**rps-9 Small ribosomal subunit protein uS4 in Caenorhabditis elegans [Q20228]**

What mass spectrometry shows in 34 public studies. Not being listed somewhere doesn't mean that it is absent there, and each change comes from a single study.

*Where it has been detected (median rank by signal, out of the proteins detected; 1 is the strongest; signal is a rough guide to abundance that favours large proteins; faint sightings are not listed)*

gonad	no. 26 of 2500 (1 study)
L4 larva	no. 44 of 3800 (2 studies, 42 to 45)
embryo	no. 31 of 1900 (1 study)
whole body	no. 56 of 4900 (10 studies, middle half 45 to 170)
intestine	no. 44 of 2100 (1 study)
larva	no. 58 of 3300 (1 study)
gravid adult	no. 80 of 3400 (1 study)
whole organism	no. 94 of 3800 (7 studies, 17 to 200)
whole animal	no. 120 of 4700 (4 studies, 23 to 310)
whole worm	no. 65 of 1400 (1 study)
adult worm	no. 85 of 2100 (1 study)
germline	no. 61 of 720 (1 study)
young adult	no. 200 of 3000 (4 studies, 40 to 480)
dauer larva	no. 200 of 3100 (1 study)

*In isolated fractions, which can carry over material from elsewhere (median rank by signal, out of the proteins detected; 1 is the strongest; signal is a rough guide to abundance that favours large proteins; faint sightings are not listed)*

L4 larva, mitochondria	no. 14 of 5900 (1 study)
whole animal, insoluble fraction	no. 66 of 3900 (1 study)
whole animal, polysomes	no. 58 of 2900 (1 study)
whole-animal lysate, soluble fraction	no. 150 of 4000 (1 study)
whole-animal lysate, insoluble fraction	no. 130 of 2700 (1 study)

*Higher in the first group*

whole daf-2(e1370) mutant Caenorhabditis elegans larvae; L3 larvae (exiting dauer) vs dauer larvae: 3.2-fold (n=3)
insoluble fraction of lysate from non-synchronized hsp-17 deletion Caenorhabditis elegans heated at 37 °C; added Hsp16.2 vs no added chaperone: 3.4-fold (n=4)

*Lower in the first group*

single whole adult Caenorhabditis elegans worms; adult day 10 vs adult day 1: 3-fold (n=10)
single whole adult Caenorhabditis elegans worms; adult day 5 vs adult day 1: 3.1-fold (n=11)
insoluble protein aggregates from Caenorhabditis elegans; day 6 vs day 0, wild type: 2.1-fold (n=3)
soluble fraction of lysate from non-synchronized hsp-17 deletion Caenorhabditis elegans heated at 37 °C; added Hsp17 vs no added chaperone: 1.5-fold (n=4)
whole adult C. elegans worms; day 5 vs day 1 of adulthood, wild type: 1.8-fold (n=4)
whole adult C. elegans worms; day 15 vs day 1 of adulthood, wild type: 2.2-fold (n=4)
whole adult Caenorhabditis elegans worms fed E. coli HT115; tif-1A RNAi vs control RNAi at adult day 12: 1.9-fold (n=5)
whole adult Caenorhabditis elegans worms fed E. coli HT115; adult day 12 vs adult day 2, both control RNAi: 1.9-fold (n=5)
whole wild-type Caenorhabditis elegans worms grown on E. coli; metformin (100 mM) vs untreated, in wild-type worms: 1.7-fold (n=3)

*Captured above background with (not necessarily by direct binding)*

anti-GFP pull-downs from embryo extracts of C. elegans expressing SNA-2::GFP and auxin-degron-tagged SNA-3; SNA-2::GFP pull-down vs control beads, DMSO-treated embryos: 2.4-fold (n=3)
anti-GFP pull-downs from RNase-treated embryo extracts of C. elegans expressing SUT-1::GFP; SUT-1::GFP pull-down vs control beads, RNase-treated extract: quantified only in SUT-1 GFP IP (n=3)

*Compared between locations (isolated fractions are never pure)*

Caenorhabditis elegans; gonad vs intestine, single-worm tissue: 1.5-fold higher (n=6)